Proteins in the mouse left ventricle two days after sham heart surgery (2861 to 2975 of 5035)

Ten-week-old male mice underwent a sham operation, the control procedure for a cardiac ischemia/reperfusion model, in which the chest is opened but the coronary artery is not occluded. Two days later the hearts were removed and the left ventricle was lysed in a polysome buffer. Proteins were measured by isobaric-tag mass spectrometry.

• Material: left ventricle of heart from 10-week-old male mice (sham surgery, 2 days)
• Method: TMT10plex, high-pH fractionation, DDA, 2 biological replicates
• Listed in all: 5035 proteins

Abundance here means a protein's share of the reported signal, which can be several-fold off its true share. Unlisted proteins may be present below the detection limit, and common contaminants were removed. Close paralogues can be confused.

gene	protein_name	share (ppm)
Afg2a	ATPase family gene 2 protein homolog A	50
Lama5	Laminin subunit alpha-5	50
Aldh18a1	Delta-1-pyrroline-5-carboxylate synthase	50
Rae1	mRNA export factor	50
Slfn5	Schlafen family member 5	50
ENSMUSP00000028769.6	protein tyrosine phosphatase, receptor type,	50
Prxl2b	Prostamide/prostaglandin F synthase	50
Ptma	Prothymosin alpha	50
Swap70	Switch-associated protein 70	50
Exoc5	Exocyst complex component 5	50
Alkbh3	Alpha-ketoglutarate-dependent dioxygenase alkB homolog 3	50
Emc8	ER membrane protein complex subunit 8	50
Dnm1	Dynamin-1	50
Mrps33	Small ribosomal subunit protein mS33	50
ENSMUSP00000105181.1	zinc finger CCCH type containing 7B	50
S100a9	Protein S100-A9	50
Pip4k2a	Phosphatidylinositol 5-phosphate 4-kinase type-2 alpha	50
Cyp51a1	Lanosterol 14-alpha demethylase	50
F13b	Coagulation factor XIII B chain	50
Dpp9	Dipeptidyl peptidase 9	50
Snrpa1	U2 small nuclear ribonucleoprotein A'	50
Camsap2	Calmodulin-regulated spectrin-associated protein 2	50
Ube2i	SUMO-conjugating enzyme UBC9	50
Coasy	Bifunctional coenzyme A synthase	50
Kank1	KN motif and ankyrin repeat domains 1	50
Apcs	Serum amyloid P-component	50
Smyd2	N-lysine methyltransferase SMYD2	50
S100a13	Protein S100-A13	50
Bcl2l1	Bcl-2-like protein 1	50
Gmpr2	GMP reductase 2	50
Micu2	Calcium uptake protein 2, mitochondrial	50
ENSMUSP00000133245.1	DEAD (Asp-Glu-Ala-Asp) box polypeptide 46	49
Ano10	Anoctamin-10	49
ENSMUSP00000026551.8	dihydropyrimidinase-like 4	49
Spcs3	Signal peptidase complex subunit 3	49
Timm22	Mitochondrial import inner membrane translocase subunit Tim22	49
Lgmn	Legumain	49
C4bpa	C4b-binding protein	49
Mindy1	Ubiquitin carboxyl-terminal hydrolase MINDY-1	49
Ranbp1	Ran-specific GTPase-activating protein	49
Ndufaf6	NADH dehydrogenase (ubiquinone) complex I, assembly factor 6	49
Dynll2	Dynein light chain 2, cytoplasmic	49
Ntpcr	Cancer-related nucleoside-triphosphatase homolog	49
ENSMUSP00000064893.7	ADP-ribosylation factor GTPase activating pro	49
Exoc1	Exocyst complex component 1	49
Elp4	Elongator complex protein 4	49
Aqr	RNA helicase aquarius	49
Tor1aip2	Torsin-1A-interacting protein 2	49
Top1	DNA topoisomerase 1	49
Rnf2	E3 ubiquitin-protein ligase RING2	49
Fblim1	Filamin-binding LIM protein 1	49
Eif4h	Eukaryotic translation initiation factor 4H	49
Arih2	E3 ubiquitin-protein ligase ARIH2	49
Entpd2	Ectonucleoside triphosphate diphosphohydrolase 2	49
Alpl	Alkaline phosphatase, tissue-nonspecific isozyme	49
Atg9a	Autophagy-related protein 9A	49
Man2b1	Lysosomal alpha-mannosidase	49
Zdhhc17	Palmitoyltransferase ZDHHC17	49
Timm10	Mitochondrial import inner membrane translocase subunit Tim10	49
ENSMUSP00000097066.3	sorbin and SH3 domain containing 1	49
Nup133	Nuclear pore complex protein Nup133	49
Map2k6	Dual specificity mitogen-activated protein kinase kinase 6	49
ENSMUSP00000093108.3	mcf.2 transforming sequence-like	49
ENSMUSP00000001802.9	alpha-N-acetylglucosaminidase (Sanfilippo dise	49
ENSMUSP00000035043.5	armadillo repeat containing 8	49
Mtmr6	Phosphatidylinositol-3,5-bisphosphate 3-phosphatase MTMR6	49
Psat1	Phosphoserine aminotransferase	49
ENSMUSP00000048568.5	macrophage galactose N-acetyl-galactosamine spe	49
Ccpg1	Cell cycle progression protein 1	49
ENSMUSP00000116898.1	glucosidase, alpha	48
Arfgef1	Brefeldin A-inhibited guanine nucleotide-exchange protein 1	48
Polr2e	DNA-directed RNA polymerases I, II, and III subunit RPABC1	48
Plekhf1	Pleckstrin homology domain-containing family F member 1	48
Mien1	Migration and invasion enhancer 1	48
Ptpn12	Tyrosine-protein phosphatase non-receptor type 12	48
ENSMUSP00000025463.7	predicted gene 16286	48
ENSMUSP00000124039.1	O-sialoglycoprotein endopeptidase	48
Stx5	Syntaxin-5	48
Eif6	Eukaryotic translation initiation factor 6	48
Eif2b5	Translation initiation factor eIF2B subunit epsilon	48
Pigt	GPI-anchor transamidase component PIGT	48
Prorp	Mitochondrial ribonuclease P catalytic subunit	48
Npc2	NPC intracellular cholesterol transporter 2	48
Slc38a3	Sodium-coupled neutral amino acid transporter 3	48
Nova2	RNA-binding protein Nova-2	48
Ube4b	Ubiquitin conjugation factor E4 B	48
Commd2	COMM domain-containing protein 2	48
Mthfd1l	Monofunctional C1-tetrahydrofolate synthase, mitochondrial	48
Aktip	AKT-interacting protein	48
Ssr1	Translocon-associated protein subunit alpha	48
Ube2b	Ubiquitin-conjugating enzyme E2 B	48
Brox	BRO1 domain-containing protein BROX	48
ENSMUSP00000100212.2	immunoglobulin heavy constant gamma 2C	48
Pbdc1	Protein PBDC1	48
Ppp2r5e	Serine/threonine-protein phosphatase 2A 56 kDa regulatory subunit epsilon isoform	48
Icam1	Intercellular adhesion molecule 1	48
Arhgef17	Rho guanine nucleotide exchange factor 17	48
ENSMUSP00000027612.8	predicted gene 4788	48
Bsdc1	BSD domain-containing protein 1	48
Ube3b	Ubiquitin-protein ligase E3B	47
Vrk1	Serine/threonine-protein kinase VRK1	47
ENSMUSP00000108734.3	5, 10-methenyltetrahydrofolate synthetase-like	47
C1qb	Complement C1q subcomponent subunit B	47
ENSMUSP00000086167.3	protein phosphatase 6, regulatory subunit 2	47
ENSMUSP00000111398.1	guanylate cyclase 1, soluble, alpha 2	47
Calcrl	Calcitonin gene-related peptide type 1 receptor	47
Tbcd	Tubulin-specific chaperone D	47
ENSMUSP00000076458.7	GTP binding protein 6 (putative)	47
Ndufv3	NADH dehydrogenase [ubiquinone] flavoprotein 3, mitochondrial	47
Dnajc10	DnaJ homolog subfamily C member 10	47
Ptgds	Prostaglandin-H2 D-isomerase	47
Cc2d1a	Coiled-coil and C2 domain-containing protein 1A	47
Atp1b3	Sodium/potassium-transporting ATPase subunit beta-3	47
Prpf4	U4/U6 small nuclear ribonucleoprotein Prp4	47
Rrm1	Ribonucleoside-diphosphate reductase large subunit	47